== Psbpc2 (Prostatic steroid-binding protein C2), Rattus norvegicus [P02781] ==

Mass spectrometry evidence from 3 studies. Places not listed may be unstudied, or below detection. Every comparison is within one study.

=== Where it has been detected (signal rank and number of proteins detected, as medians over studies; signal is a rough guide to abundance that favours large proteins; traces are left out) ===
prostate  no. 3 of 3900 (1 study)
urine  no. 8 of 1900 (1 study)

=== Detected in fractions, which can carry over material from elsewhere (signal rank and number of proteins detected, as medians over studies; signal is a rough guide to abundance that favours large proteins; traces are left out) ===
urine, extracellular vesicles  no. 79 of 410 (1 study)